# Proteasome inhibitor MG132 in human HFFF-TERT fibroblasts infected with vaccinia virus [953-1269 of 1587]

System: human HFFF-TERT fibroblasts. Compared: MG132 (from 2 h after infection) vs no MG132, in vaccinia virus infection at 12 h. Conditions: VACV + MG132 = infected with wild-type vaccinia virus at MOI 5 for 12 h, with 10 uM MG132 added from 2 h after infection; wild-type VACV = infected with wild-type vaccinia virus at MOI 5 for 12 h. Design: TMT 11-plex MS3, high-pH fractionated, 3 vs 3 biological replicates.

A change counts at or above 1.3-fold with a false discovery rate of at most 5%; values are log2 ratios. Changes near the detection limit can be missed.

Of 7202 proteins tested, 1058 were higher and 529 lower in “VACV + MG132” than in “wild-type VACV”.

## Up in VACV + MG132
- Pseudokinase OPG198 (OPG198) [P24362] from Vaccinia virus: +0.7, 3/3 agree
- DNA ligase 3 (LIG3) [P49916]: +0.7, 3/3 agree
- Gamma-aminobutyric acid receptor-associated protein-like 2 (GABARAPL2) [P60520]: +0.7, 3/3 agree
- AP-5 complex subunit zeta-1 (AP5Z1) [O43299]: +0.7, 3/3 agree
- Peroxisome proliferator-activated receptor delta (PPARD) [Q03181]: +0.7, 3/3 agree
- Neural cell adhesion molecule L1 (L1CAM) [P32004]: +0.7, 3/3 agree
- Perilipin-2 (PLIN2) [Q99541]: +0.7, 3/3 agree
- Mediator of RNA polymerase II transcription subunit 25 (MED25) [Q71SY5]: +0.7, 3/3 agree
- Serine/threonine-protein kinase PLK1 (PLK1) [P53350]: +0.7, 3/3 agree
- COUP transcription factor 1 (NR2F1) [P10589]: +0.7, 3/3 agree
- Interferon regulatory factor 9 (IRF9) [Q00978]: +0.7, 3/3 agree
- Spermatogenesis-associated protein 2 (SPATA2) [Q9UM82]: +0.7, 3/3 agree
- Receptor tyrosine-protein kinase erbB-4 (ERBB4) [Q15303]: +0.7, 3/3 agree
- Myelin protein zero-like protein 1 (MPZL1) [O95297]: +0.7, 3/3 agree
- Denticleless protein homolog (DTL) [Q9NZJ0]: +0.7, 3/3 agree
- Small G protein signaling modulator 3 (SGSM3) [Q96HU1]: +0.7, 3/3 agree
- BBSome complex member BBS2 (BBS2) [Q9BXC9]: +0.7, 3/3 agree
- Kelch domain-containing protein 10 (KLHDC10) [Q6PID8]: +0.7, 3/3 agree
- Paired amphipathic helix protein Sin3b (SIN3B) [O75182]: +0.7, 3/3 agree
- Dehydrodolichyl diphosphate synthase complex subunit NUS1 (NUS1) [Q96E22]: +0.7, 3/3 agree
- RNA/RNP complex-1-interacting phosphatase (DUSP11) [O75319]: +0.7, 3/3 agree
- Progranulin (GRN) [P28799]: +0.7, 3/3 agree
- Genetic suppressor element 1 (GSE1) [Q14687]: +0.7, 3/3 agree
- Zinc finger protein 644 (ZNF644) [Q9H582]: +0.7, 3/3 agree
- Lysine-specific demethylase 5A (KDM5A) [P29375]: +0.7, 3/3 agree
- Casein kinase I isoform epsilon (CSNK1E) [P49674]: +0.7, 3/3 agree
- Ribonucleoside-diphosphate reductase small chain (OPG048) [P11158] from Vaccinia virus: +0.7, 3/3 agree
- Borealin (CDCA8) [Q53HL2]: +0.7, 3/3 agree
- Follistatin-related protein 1 (FSTL1) [Q12841]: +0.7, 3/3 agree
- Melanoma-associated antigen D2 (MAGED2) [Q9UNF1]: +0.7, 3/3 agree
- Polycomb group RING finger protein 2 (PCGF2) [P35227]: +0.7, 3/3 agree
- Kinesin-like protein KIF3C (KIF3C) [O14782]: +0.7, 3/3 agree
- PR domain zinc finger protein 5 (PRDM5) [Q9NQX1]: +0.7, 3/3 agree
- HLA class I histocompatibility antigen, C alpha chain (HLA-C) [P10321]: +0.7, 3/3 agree
- Trophinin (TRO) [Q12816]: +0.7, 3/3 agree
- Ribonucleoside-diphosphate reductase large subunit (OPG080) [P12848] from Vaccinia virus: +0.7, 3/3 agree
- Fanconi anemia group I protein (FANCI) [Q9NVI1]: +0.7, 3/3 agree
- Vascular endothelial growth factor C (VEGFC) [P49767]: +0.7, 3/3 agree
- Zinc finger protein with KRAB and SCAN domains 8 (ZKSCAN8) [Q15776]: +0.7, 3/3 agree
- Sterile alpha motif domain-containing protein 5 (SAMD5) [Q5TGI4]: +0.7, 3/3 agree
- Poly(A) RNA polymerase GLD2 (TENT2) [Q6PIY7]: +0.7, 3/3 agree
- Mediator of RNA polymerase II transcription subunit 17 (MED17) [Q9NVC6]: +0.7, 3/3 agree
- Catenin beta-1 (CTNNB1) [P35222]: +0.7, 3/3 agree
- KAT8 regulatory NSL complex subunit 3 (KANSL3) [Q9P2N6]: +0.7, 3/3 agree
- Leucine zipper putative tumor suppressor 2 (LZTS2) [Q9BRK4]: +0.7, 3/3 agree
- BTB/POZ domain-containing protein 2 (BTBD2) [Q9BX70]: +0.7, 3/3 agree
- Zinc finger protein 268 (ZNF268) [Q14587]: +0.7, 3/3 agree
- AF4/FMR2 family member 4 (AFF4) [Q9UHB7]: +0.7, 3/3 agree
- Probable U3 small nucleolar RNA-associated protein 11 (UTP11) [Q9Y3A2]: +0.7, 3/3 agree
- Protein EFR3 homolog A (EFR3A) [Q14156]: +0.7, 3/3 agree
- LIM domain-binding protein 1 (LDB1) [Q86U70]: +0.7, 3/3 agree
- BRCA1-associated RING domain protein 1 (BARD1) [Q99728]: +0.7, 3/3 agree
- Receptor-type tyrosine-protein phosphatase S (PTPRS) [Q13332]: +0.7, 3/3 agree
- Neuron navigator 2 (NAV2) [Q8IVL1]: +0.7, 3/3 agree
- Protein OPG034 (OPG034) [P17368] from Vaccinia virus: +0.7, 3/3 agree
- Polyamine-modulated factor 1 (PMF1) [Q6P1K2]: +0.7, 3/3 agree
- Neutral amino acid transporter A (SLC1A4) [P43007]: +0.7, 3/3 agree
- Interleukin-6 receptor subunit beta (IL6ST) [P40189]: +0.7, 3/3 agree
- Amyloid protein-binding protein 2 (APPBP2) [Q92624]: +0.6, 3/3 agree
- Sorting nexin-14 (SNX14) [Q9Y5W7]: +0.6, 3/3 agree
- Adenylate cyclase type 9 (ADCY9) [O60503]: +0.6, 3/3 agree
- Probable helicase senataxin (SETX) [Q7Z333]: +0.6, 3/3 agree
- Protein OPG165 (OPG165) [P24762] from Vaccinia virus: +0.6, 3/3 agree
- Mastermind-like domain-containing protein 1 (MAMLD1) [Q13495]: +0.6, 3/3 agree
- mRNA-capping enzyme regulatory subunit OPG124 (OPG124) [P04318] from Vaccinia virus: +0.6, 3/3 agree
- Protein-L-isoaspartate O-methyltransferase domain-containing protein 1 (PCMTD1) [Q96MG8]: +0.6, 3/3 agree
- Krev interaction trapped protein 1 (KRIT1) [O00522]: +0.6, 3/3 agree
- Corepressor interacting with RBPJ 1 (CIR1) [Q86X95]: +0.6, 3/3 agree
- DNA-directed RNA polymerase II subunit RPB1 (POLR2A) [P24928]: +0.6, 3/3 agree
- Butyrophilin subfamily 3 member A1 (BTN3A1) [O00481]: +0.6, 3/3 agree
- Protein AF1q (MLLT11) [Q13015]: +0.6, 3/3 agree
- Centrin-3 (CETN3) [O15182]: +0.6, 3/3 agree
- Activating molecule in BECN1-regulated autophagy protein 1 (AMBRA1) [Q9C0C7]: +0.6, 3/3 agree
- Centriole and centriolar satellite protein OFD1 (OFD1) [O75665]: +0.6, 3/3 agree
- Fasciculation and elongation protein zeta-2 (FEZ2) [Q9UHY8]: +0.6, 3/3 agree
- Sodium/myo-inositol cotransporter (SLC5A3) [P53794]: +0.6, 3/3 agree
- Microspherule protein 1 (MCRS1) [Q96EZ8]: +0.6, 3/3 agree
- Bromodomain adjacent to zinc finger domain protein 2A (BAZ2A) [Q9UIF9]: +0.6, 3/3 agree
- Transcription factor AP-2-alpha (TFAP2A) [P05549]: +0.6, 3/3 agree
- Netrin receptor UNC5B (UNC5B) [Q8IZJ1]: +0.6, 3/3 agree
- Tyrosine-protein kinase Lyn (LYN) [P07948]: +0.6, 3/3 agree
- Transcription factor SOX-12 (SOX12) [O15370]: +0.6, 3/3 agree
- Protein ENL (MLLT1) [Q03111]: +0.6, 3/3 agree
- NF-kappa-B inhibitor-interacting Ras-like protein 2 (NKIRAS2) [Q9NYR9]: +0.6, 3/3 agree
- Folliculin-interacting protein 1 (FNIP1) [Q8TF40]: +0.6, 3/3 agree
- BTB/POZ domain-containing protein KCTD3 (KCTD3) [Q9Y597]: +0.6, 3/3 agree
- DNA-directed RNA polymerase III subunit RPC4 (POLR3D) [P05423]: +0.6, 3/3 agree
- Protein jagged-1 (JAG1) [P78504]: +0.6, 3/3 agree
- E3 ubiquitin-protein ligase MARCHF7 (MARCHF7) [Q9H992]: +0.6, 3/3 agree
- Proteinase-activated receptor 1 (F2R) [P25116]: +0.6, 3/3 agree
- Pentraxin-related protein PTX3 (PTX3) [P26022]: +0.6, 3/3 agree
- Beta-sarcoglycan (SGCB) [Q16585]: +0.6, 3/3 agree
- Muskelin (MKLN1) [Q9UL63]: +0.6, 3/3 agree
- AT-rich interactive domain-containing protein 4B (ARID4B) [Q4LE39]: +0.6, 3/3 agree
- Centrosome-associated protein 350 (CEP350) [Q5VT06]: +0.6, 3/3 agree
- Disheveled-associated activator of morphogenesis 2 (DAAM2) [Q86T65]: +0.6, 3/3 agree
- Ras-responsive element-binding protein 1 (RREB1) [Q92766]: +0.6, 3/3 agree
- Lysophosphatidic acid receptor 1 (LPAR1) [Q92633]: +0.6, 3/3 agree
- Solute carrier family 2, facilitated glucose transporter member 3 (SLC2A3) [P11169]: +0.6, 3/3 agree
- Centrosomal protein of 152 kDa (CEP152) [O94986]: +0.6, 3/3 agree
- Protein PIMREG (PIMREG) [Q9BSJ6]: +0.6, 3/3 agree
- Tripartite motif-containing protein 26 (TRIM26) [Q12899]: +0.6, 3/3 agree
- Ras association domain-containing protein 1 (RASSF1) [Q9NS23]: +0.6, 3/3 agree
- Transcription initiation factor TFIID subunit 9 (TAF9) [Q16594]: +0.6, 3/3 agree
- Discoidin domain-containing receptor 2 (DDR2) [Q16832]: +0.6, 3/3 agree
- Junctional adhesion molecule C (JAM3) [Q9BX67]: +0.6, 3/3 agree
- Ankyrin repeat and IBR domain-containing protein 1 (ANKIB1) [Q9P2G1]: +0.6, 3/3 agree
- DnaJ homolog subfamily C member 30, mitochondrial (DNAJC30) [Q96LL9]: +0.6, 3/3 agree
- RANBP2-like and GRIP domain-containing protein 5/6 (RGPD5) [Q99666]: +0.6, 3/3 agree
- Zinc finger and BTB domain-containing protein 10 (ZBTB10) [Q96DT7]: +0.6, 3/3 agree
- F-box only protein 28 (FBXO28) [Q9NVF7]: +0.6, 3/3 agree
- Integrin beta-1-binding protein 1 (ITGB1BP1) [O14713]: +0.6, 3/3 agree
- Outer dense fiber protein 2 (ODF2) [Q5BJF6]: +0.6, 3/3 agree
- Solute carrier family 25 member 36 (SLC25A36) [Q96CQ1]: +0.6, 3/3 agree
- Interferon-related developmental regulator 1 (IFRD1) [O00458]: +0.6, 3/3 agree
- Myocardin-related transcription factor A (MRTFA) [Q969V6]: +0.6, 3/3 agree
- Aryl hydrocarbon receptor nuclear translocator (ARNT) [P27540]: +0.6, 3/3 agree
- Inactive tyrosine-protein kinase transmembrane receptor ROR1 (ROR1) [Q01973]: +0.6, 3/3 agree
- Polyamine-transporting ATPase 13A3 (ATP13A3) [Q9H7F0]: +0.6, 3/3 agree
- Ubiquitin-conjugating enzyme E2 J2 (UBE2J2) [Q8N2K1]: +0.6, 3/3 agree
- Cytoplasmic dynein 2 intermediate chain 2 (DYNC2I2) [Q96EX3]: +0.6, 3/3 agree
- Chromodomain-helicase-DNA-binding protein 8 (CHD8) [Q9HCK8]: +0.6, 3/3 agree
- Ubiquitin carboxyl-terminal hydrolase 33 (USP33) [Q8TEY7]: +0.6, 3/3 agree
- Vasculin (GPBP1) [Q86WP2]: +0.6, 3/3 agree
- [Pyruvate dehydrogenase (acetyl-transferring)] kinase isozyme 2, mitochondrial (PDK2) [Q15119]: +0.6, 3/3 agree
- Syndecan-3 (SDC3) [O75056]: +0.6, 3/3 agree
- Ankyrin repeat protein B19 (VACWR199) [Q01222] from Vaccinia virus: +0.6, 3/3 agree
- ADP-ribosylation factor 4 (ARF4) [P18085]: +0.6, 3/3 agree
- Lysyl oxidase homolog 4 (LOXL4) [Q96JB6]: +0.6, 3/3 agree
- C1GALT1-specific chaperone 1 (C1GALT1C1) [Q96EU7]: +0.6, 3/3 agree
- E3 ubiquitin-protein ligase AMFR (AMFR) [Q9UKV5]: +0.6, 3/3 agree
- Protein mono-ADP-ribosyltransferase PARP14 (PARP14) [Q460N5]: +0.6, 3/3 agree
- Regulator of G-protein signaling 3 (RGS3) [P49796]: +0.6, 3/3 agree
- E3 ubiquitin-protein ligase SIAH1 (SIAH1) [Q8IUQ4]: +0.6, 3/3 agree
- Protein ECT2 (ECT2) [Q9H8V3]: +0.6, 3/3 agree
- Ubiquitin carboxyl-terminal hydrolase 11 (USP11) [P51784]: +0.6, 3/3 agree
- Growth/differentiation factor 15 (GDF15) [Q99988]: +0.6, 3/3 agree
- Squalene monooxygenase (SQLE) [Q14534]: +0.6, 3/3 agree
- Shugoshin 2 (SGO2) [Q562F6]: +0.6, 3/3 agree
- RING finger protein 214 (RNF214) [Q8ND24]: +0.6, 3/3 agree
- Amphoterin-induced protein 2 (AMIGO2) [Q86SJ2]: +0.6, 3/3 agree
- Rho GTPase-activating protein 20 (ARHGAP20) [Q9P2F6]: +0.6, 3/3 agree
- Rac GTPase-activating protein 1 (RACGAP1) [Q9H0H5]: +0.6, 3/3 agree
- Cytochrome c oxidase assembly factor 5 (COA5) [Q86WW8]: +0.6, 3/3 agree
- Protein HEG homolog 1 (HEG1) [Q9ULI3]: +0.6, 3/3 agree
- Keratinocyte-associated transmembrane protein 2 (KCT2) [Q8NC54]: +0.6, 3/3 agree
- Inactive histone-lysine N-methyltransferase 2E (KMT2E) [Q8IZD2]: +0.6, 3/3 agree
- Exostosin-2 (EXT2) [Q93063]: +0.6, 3/3 agree
- INO80 complex subunit E (INO80E) [Q8NBZ0]: +0.6, 3/3 agree
- Caspase recruitment domain-containing protein 10 (CARD10) [Q9BWT7]: +0.6, 3/3 agree
- Putative nuclease OPG089 (OPG089) [Q80HX0] from Vaccinia virus: +0.6, 3/3 agree
- Mediator of RNA polymerase II transcription subunit 4 (MED4) [Q9NPJ6]: +0.6, 3/3 agree
- GRB10-interacting GYF protein 1 (GIGYF1) [O75420]: +0.6, 3/3 agree
- TP53-regulated inhibitor of apoptosis 1 (TRIAP1) [O43715]: +0.6, 3/3 agree
- Transmembrane protein 9B (TMEM9B) [Q9NQ34]: +0.6, 3/3 agree
- Serine/threonine-protein kinase SIK2 (SIK2) [Q9H0K1]: +0.6, 3/3 agree
- Phospholipid-transporting ATPase ID (ATP8B2) [P98198]: +0.6, 3/3 agree
- Hypermethylated in cancer 1 protein (HIC1) [Q14526]: +0.6, 3/3 agree
- CD81 antigen (CD81) [P60033]: +0.6, 3/3 agree
- Cilium assembly protein DZIP1L (DZIP1L) [Q8IYY4]: +0.6, 3/3 agree
- Erythroid differentiation-related factor 1 (EDRF1) [Q3B7T1]: +0.6, 3/3 agree
- Angiomotin-like protein 1 (AMOTL1) [Q8IY63]: +0.6, 3/3 agree
- FGFR1 oncogene partner 2 (FGFR1OP2) [Q9NVK5]: +0.6, 3/3 agree
- F-box only protein 11 (FBXO11) [Q86XK2]: +0.6, 3/3 agree
- Angiomotin (AMOT) [Q4VCS5]: +0.6, 3/3 agree
- Receptor-type tyrosine-protein phosphatase kappa (PTPRK) [Q15262]: +0.6, 3/3 agree
- RNA-binding E3 ubiquitin-protein ligase MEX3C (MEX3C) [Q5U5Q3]: +0.6, 3/3 agree
- Protein Shroom1 (SHROOM1) [Q2M3G4]: +0.6, 3/3 agree
- Protein FAM83G (FAM83G) [A6ND36]: +0.6, 3/3 agree
- Immunoglobulin superfamily member 8 (IGSF8) [Q969P0]: +0.6, 3/3 agree
- Zinc finger protein 394 (ZNF394) [Q53GI3]: +0.6, 3/3 agree
- RING finger protein 11 (RNF11) [Q9Y3C5]: +0.6, 3/3 agree
- E3 ubiquitin-protein ligase TRIM38 (TRIM38) [O00635]: +0.6, 3/3 agree
- Sprouty-related, EVH1 domain-containing protein 1 (SPRED1) [Q7Z699]: +0.6, 3/3 agree
- Protein arginine N-methyltransferase 2 (PRMT2) [P55345]: +0.6, 3/3 agree
- Diacylglycerol kinase delta (DGKD) [Q16760]: +0.6, 3/3 agree
- Transcription factor JunD (JUND) [P17535]: +0.6, 3/3 agree
- Coiled-coil-helix-coiled-coil-helix domain-containing protein 5 (CHCHD5) [Q9BSY4]: +0.6, 3/3 agree
- Tetratricopeptide repeat protein 38 (TTC38) [Q5R3I4]: +0.6, 3/3 agree
- Intraflagellar transport protein 43 homolog (IFT43) [Q96FT9]: +0.6, 3/3 agree
- Thyroid transcription factor 1-associated protein 26 (CCDC59) [Q9P031]: +0.6, 3/3 agree
- Anaphase-promoting complex subunit 16 (ANAPC16) [Q96DE5]: +0.6, 3/3 agree
- Transforming acidic coiled-coil-containing protein 1 (TACC1) [O75410]: +0.6, 3/3 agree
- Thiosulfate sulfurtransferase/rhodanese-like domain-containing protein 2 (TSTD2) [Q5T7W7]: +0.6, 3/3 agree
- APC membrane recruitment protein 1 (AMER1) [Q5JTC6]: +0.6, 3/3 agree
- Choline transporter-like protein 1 (SLC44A1) [Q8WWI5]: +0.6, 3/3 agree
- Translocator protein (TSPO) [P30536]: +0.6, 3/3 agree
- E2F-associated phosphoprotein (EAPP) [Q56P03]: +0.6, 3/3 agree
- Amyloid beta precursor protein binding family B member 1 (APBB1) [O00213]: +0.6, 3/3 agree
- UPF0711 protein C18orf21 (C18orf21) [Q32NC0]: +0.6, 3/3 agree
- Neuron navigator 1 (NAV1) [Q8NEY1]: +0.6, 3/3 agree
- Histone-lysine N-methyltransferase ASH1L (ASH1L) [Q9NR48]: +0.6, 3/3 agree
- E3 ubiquitin-protein ligase RNF167 (RNF167) [Q9H6Y7]: +0.6, 3/3 agree
- DNA (cytosine-5)-methyltransferase 3A (DNMT3A) [Q9Y6K1]: +0.6, 3/3 agree
- AF4/FMR2 family member 1 (AFF1) [P51825]: +0.6, 3/3 agree
- Inhibitor of growth protein 4 (ING4) [Q9UNL4]: +0.6, 3/3 agree
- U11/U12 small nuclear ribonucleoprotein 48 kDa protein (SNRNP48) [Q6IEG0]: +0.6, 3/3 agree
- Nucleolar and spindle-associated protein 1 (NUSAP1) [Q9BXS6]: +0.6, 3/3 agree
- ARL14 effector protein (ARL14EP) [Q8N8R7]: +0.6, 3/3 agree
- CASP8-associated protein 2 (CASP8AP2) [Q9UKL3]: +0.6, 3/3 agree
- Golgin subfamily A member 7 (GOLGA7) [Q7Z5G4]: +0.6, 3/3 agree
- Zinc finger E-box-binding homeobox 2 (ZEB2) [O60315]: +0.6, 3/3 agree
- Histone lysine demethylase PHF8 (PHF8) [Q9UPP1]: +0.6, 3/3 agree
- Neutral amino acid transporter B(0) (SLC1A5) [Q15758]: +0.6, 3/3 agree
- Methyl-CpG-binding domain protein 4 (MBD4) [O95243]: +0.6, 3/3 agree
- Low-density lipoprotein receptor (LDLR) [P01130]: +0.6, 3/3 agree
- Zinc finger protein Rlf (RLF) [Q13129]: +0.6, 3/3 agree
- PHD and RING finger domain-containing protein 1 (PHRF1) [Q9P1Y6]: +0.6, 3/3 agree
- Transmembrane protein 119 (TMEM119) [Q4V9L6]: +0.5, 3/3 agree
- Non-structural maintenance of chromosomes element 3 homolog (NSMCE3) [Q96MG7]: +0.5, 3/3 agree
- Collagen alpha-2(VI) chain (COL6A2) [P12110]: +0.5, 3/3 agree
- Protein zer-1 homolog (ZER1) [Q7Z7L7]: +0.5, 3/3 agree
- Enhancer of polycomb homolog 2 (EPC2) [Q52LR7]: +0.5, 3/3 agree
- Serine palmitoyltransferase 1 (SPTLC1) [O15269]: +0.5, 3/3 agree
- Protein timeless homolog (TIMELESS) [Q9UNS1]: +0.5, 3/3 agree
- Zinc finger MYND domain-containing protein 11 (ZMYND11) [Q15326]: +0.5, 3/3 agree
- Protein eva-1 homolog B (EVA1B) [Q9NVM1]: +0.5, 3/3 agree
- Zinc finger and BTB domain-containing protein 40 (ZBTB40) [Q9NUA8]: +0.5, 3/3 agree
- Lethal(3)malignant brain tumor-like protein 3 (L3MBTL3) [Q96JM7]: +0.5, 3/3 agree
- U3 small nucleolar RNA-associated protein NOL7 (NOL7) [Q9UMY1]: +0.5, 3/3 agree
- E3 ubiquitin-protein ligase UBR1 (UBR1) [Q8IWV7]: +0.5, 3/3 agree
- NEDD4-binding protein 2 (N4BP2) [Q86UW6]: +0.5, 3/3 agree
- Microtubule-associated protein 9 (MAP9) [Q49MG5]: +0.5, 3/3 agree
- Mitochondrial amidoxime reducing component 2 (MTARC2) [Q969Z3]: +0.5, 3/3 agree
- LIX1-like protein (LIX1L) [Q8IVB5]: +0.5, 3/3 agree
- Protocadherin-16 (DCHS1) [Q96JQ0]: +0.5, 3/3 agree
- Coiled-coil domain-containing protein 117 (CCDC117) [Q8IWD4]: +0.5, 3/3 agree
- TOX high mobility group box family member 4 (TOX4) [O94842]: +0.5, 3/3 agree
- Teashirt homolog 3 (TSHZ3) [Q63HK5]: +0.5, 3/3 agree
- DNA mismatch repair protein Mlh1 (MLH1) [P40692]: +0.5, 3/3 agree
- Cdc42 effector protein 3 (CDC42EP3) [Q9UKI2]: +0.5, 3/3 agree
- Erbin (ERBIN) [Q96RT1]: +0.5, 3/3 agree
- UAP56-interacting factor (FYTTD1) [Q96QD9]: +0.5, 3/3 agree
- Two pore channel protein 1 (TPCN1) [Q9ULQ1]: +0.5, 3/3 agree
- Vascular endothelial growth factor receptor 1 (FLT1) [P17948]: +0.5, 3/3 agree
- Mitochondrial import inner membrane translocase subunit Tim17-A (TIMM17A) [Q99595]: +0.5, 3/3 agree
- Anthrax toxin receptor 1 (ANTXR1) [Q9H6X2]: +0.5, 3/3 agree
- Progesterone-induced-blocking factor 1 (PIBF1) [Q8WXW3]: +0.5, 3/3 agree
- Zinc finger protein 281 (ZNF281) [Q9Y2X9]: +0.5, 3/3 agree
- Sestrin-2 (SESN2) [P58004]: +0.5, 3/3 agree
- Transcription termination factor 1 (TTF1) [Q15361]: +0.5, 3/3 agree
- Protein FAM234A (FAM234A) [Q9H0X4]: +0.5, 3/3 agree
- Nuclear prelamin A recognition factor (NARF) [Q9UHQ1]: +0.5, 3/3 agree
- STAGA complex 65 subunit gamma (SUPT7L) [O94864]: +0.5, 3/3 agree
- Pleckstrin homology domain-containing family O member 1 (PLEKHO1) [Q53GL0]: +0.5, 3/3 agree
- Glia-derived nexin (SERPINE2) [P07093]: +0.5, 3/3 agree
- Protein strawberry notch homolog 1 (SBNO1) [A3KN83]: +0.5, 3/3 agree
- Serine protease FAM111B (FAM111B) [Q6SJ93]: +0.5, 3/3 agree
- Monocarboxylate transporter 2 (SLC16A7) [O60669]: +0.5, 3/3 agree
- Transcription initiation factor IIB (GTF2B) [Q00403]: +0.5, 3/3 agree
- Phospholipid-transporting ATPase IH (ATP11A) [P98196]: +0.5, 3/3 agree
- Tumor necrosis factor receptor superfamily member 11B (TNFRSF11B) [O00300]: +0.5, 3/3 agree
- Centrosome-associated protein CEP250 (CEP250) [Q9BV73]: +0.5, 3/3 agree
- Transcription factor Gibbin (AHDC1) [Q5TGY3]: +0.5, 3/3 agree
- G-protein coupled receptor 176 (GPR176) [Q14439]: +0.5, 3/3 agree
- Histone acetyltransferase KAT8 (KAT8) [Q9H7Z6]: +0.5, 3/3 agree
- CBY1-interacting BAR domain-containing protein 1 (CIBAR1) [A1XBS5]: +0.5, 3/3 agree
- Nuclear distribution protein nudE-like 1 (NDEL1) [Q9GZM8]: +0.5, 3/3 agree
- Sentrin-specific protease 6 (SENP6) [Q9GZR1]: +0.5, 3/3 agree
- Bromodomain-containing protein 2 (BRD2) [P25440]: +0.5, 3/3 agree
- POC1 centriolar protein homolog A (POC1A) [Q8NBT0]: +0.5, 3/3 agree
- Telomere-associated protein RIF1 (RIF1) [Q5UIP0]: +0.5, 3/3 agree
- Frizzled-7 (FZD7) [O75084]: +0.5, 3/3 agree
- Crooked neck-like protein 1 (CRNKL1) [Q9BZJ0]: +0.5, 3/3 agree

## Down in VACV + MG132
- Xaa-Pro dipeptidase (PEPD) [P12955]: -0.4, 3/3 agree
- Macrophage-capping protein (CAPG) [P40121]: -0.4, 3/3 agree
- Gasdermin-D (GSDMD) [P57764]: -0.4, 3/3 agree
- Alpha-N-acetylgalactosaminidase (NAGA) [P17050]: -0.4, 3/3 agree
- Lysosomal-trafficking regulator (LYST) [Q99698]: -0.4, 3/3 agree
- GDP-L-fucose synthase (GFUS) [Q13630]: -0.4, 3/3 agree
- Peptidyl-prolyl cis-trans isomerase FKBP3 (FKBP3) [Q00688]: -0.4, 3/3 agree
- High mobility group protein B1 (HMGB1) [P09429]: -0.4, 3/3 agree
- Ciliary rootlet coiled-coil protein 2 (CROCC2) [H7BZ55]: -0.4, 3/3 agree
- Protein-lysine N-trimethyltransferase SMYD5 (SMYD5) [Q6GMV2]: -0.4, 3/3 agree
- Eukaryotic translation initiation factor 3 subunit M (EIF3M) [Q7L2H7]: -0.4, 3/3 agree
- Cellular retinoic acid-binding protein 2 (CRABP2) [P29373]: -0.4, 3/3 agree
- Nuclear migration protein nudC (NUDC) [Q9Y266]: -0.4, 3/3 agree
- Elongation factor-like GTPase 1 (EFL1) [Q7Z2Z2]: -0.4, 3/3 agree
- Destrin (DSTN) [P60981]: -0.4, 3/3 agree
- N-alpha-acetyltransferase 15, NatA auxiliary subunit (NAA15) [Q9BXJ9]: -0.4, 3/3 agree
- BolA-like protein 2 (BOLA2) [Q9H3K6]: -0.4, 3/3 agree
- Elongation factor 1-delta (EEF1D) [P29692]: -0.4, 3/3 agree
- Dihydropyrimidinase-related protein 4 (DPYSL4) [O14531]: -0.4, 3/3 agree
- Sorting nexin-2 (SNX2) [O60749]: -0.4, 3/3 agree
- Protein-L-isoaspartate(D-aspartate) O-methyltransferase (PCMT1) [P22061]: -0.4, 3/3 agree
- Protein N-terminal asparagine amidohydrolase (NTAN1) [Q96AB6]: -0.4, 3/3 agree
- Tubulin alpha-1B chain (TUBA1B) [P68363]: -0.4, 3/3 agree
- Tubulin-specific chaperone D (TBCD) [Q9BTW9]: -0.4, 3/3 agree
- Glutamine-dependent NAD(+) synthetase (NADSYN1) [Q6IA69]: -0.4, 3/3 agree
- Cysteine and glycine-rich protein 1 (CSRP1) [P21291]: -0.4, 3/3 agree
- Platelet-activating factor acetylhydrolase IB subunit alpha2 (PAFAH1B2) [P68402]: -0.4, 3/3 agree
- 14-3-3 protein theta (YWHAQ) [P27348]: -0.4, 3/3 agree
- NPC intracellular cholesterol transporter 2 (NPC2) [P61916]: -0.4, 3/3 agree
- Asparagine--tRNA ligase, cytoplasmic (NARS1) [O43776]: -0.4, 3/3 agree
- Ubiquitin-fold modifier-conjugating enzyme 1 (UFC1) [Q9Y3C8]: -0.4, 3/3 agree
- Gephyrin (GPHN) [Q9NQX3]: -0.4, 3/3 agree
- Prefoldin subunit 1 (PFDN1) [O60925]: -0.4, 3/3 agree
- N-alpha-acetyltransferase 25, NatB auxiliary subunit (NAA25) [Q14CX7]: -0.4, 3/3 agree
- Calcium-regulated heat-stable protein 1 (CARHSP1) [Q9Y2V2]: -0.4, 3/3 agree
- Carbonyl reductase [NADPH] 1 (CBR1) [P16152]: -0.4, 3/3 agree
- Serine/threonine-protein kinase PAK 3 (PAK3) [O75914]: -0.4, 3/3 agree
- Actin-related protein 2/3 complex subunit 5 (ARPC5) [O15511]: -0.4, 3/3 agree
- Serine proteinase inhibitor 1 (OPG208) [P15058] from Vaccinia virus: -0.4, 3/3 agree
- Nuclear factor related to kappa-B-binding protein (NFRKB) [Q6P4R8]: -0.4, 3/3 agree
- Immunity-related GTPase family Q protein (IRGQ) [Q8WZA9]: -0.4, 3/3 agree
- 3-mercaptopyruvate sulfurtransferase (MPST) [P25325]: -0.4, 3/3 agree
- Inositol polyphosphate 1-phosphatase (INPP1) [P49441]: -0.4, 3/3 agree
- ERI1 exoribonuclease 3 (ERI3) [O43414]: -0.4, 3/3 agree
- Gasdermin-E (GSDME) [O60443]: -0.4, 3/3 agree
- Tyrosine-protein phosphatase non-receptor type 11 (PTPN11) [Q06124]: -0.4, 3/3 agree
- ATP-dependent 6-phosphofructokinase, muscle type (PFKM) [P08237]: -0.4, 3/3 agree
- Proliferation-associated protein 2G4 (PA2G4) [Q9UQ80]: -0.4, 3/3 agree
- Phosphopantothenate--cysteine ligase (PPCS) [Q9HAB8]: -0.4, 3/3 agree
- Heat shock protein HSP 90-beta (HSP90AB1) [P08238]: -0.4, 3/3 agree
- LanC-like protein 2 (LANCL2) [Q9NS86]: -0.4, 3/3 agree
- Microtubule-associated protein RP/EB family member 1 (MAPRE1) [Q15691]: -0.4, 3/3 agree
- Glutathione reductase, mitochondrial (GSR) [P00390]: -0.4, 3/3 agree